Hexa, Beta-hexosaminidase in Mesocricetus auratus [A0A1U7Q5C6]

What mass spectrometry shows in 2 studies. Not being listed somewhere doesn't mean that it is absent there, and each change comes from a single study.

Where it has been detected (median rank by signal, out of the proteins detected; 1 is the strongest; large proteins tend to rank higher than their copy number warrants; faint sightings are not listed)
- BHK-21 cells — no. 860 of 7000 (1 study)
- inferior colliculus — no. 2300 of 5000 (1 study)

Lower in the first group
- hamster BHK-21 fibroblast cells | 4 °C cold exposure vs 37 °C | 1.8x (n=4)